**LUC7L2 LUC7 like 2, pre-mRNA splicing factor in Gallus gallus**

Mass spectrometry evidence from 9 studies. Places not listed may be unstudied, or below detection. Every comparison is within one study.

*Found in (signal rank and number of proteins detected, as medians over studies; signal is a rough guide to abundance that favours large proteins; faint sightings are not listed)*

bursa of Fabricius (Gallus gallus with Reticuloendotheliosis virus)	rank 490 of 5600 (1 study)
embryonic fibroblasts	rank 520 of 2300 (1 study)
midbrain	rank 820 of 5800 (1 study)
DT40 cells	rank 990 of 5100 (2 studies)
brain	rank 1300 of 6300 (1 study)
chondrogenic micromass culture	rank 1300 of 5900 (1 study)
liver	rank 2500 of 5300 (1 study)

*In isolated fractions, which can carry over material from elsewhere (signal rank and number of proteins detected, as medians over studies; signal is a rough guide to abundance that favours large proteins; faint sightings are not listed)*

DT40 cells, chromatin	rank 340 of 4200 (1 study)

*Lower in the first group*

chondrogenic micromass cultures from chicken embryonic limb bud chondroprogenitor cells; day 15 vs day 1 of chondrogenic culture: 1.8-fold (n=3)
chondrogenic micromass cultures from chicken embryonic limb bud chondroprogenitor cells; day 6 vs day 1 of chondrogenic culture: 2.4-fold (n=3)

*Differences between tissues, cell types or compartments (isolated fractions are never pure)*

Gallus gallus embryo cells; migrasomes (collagen) vs cell body: 2.1-fold lower (n=3)
Gallus gallus embryo cells; migrasomes (trypsin) vs cell body: 2.1-fold lower (n=2)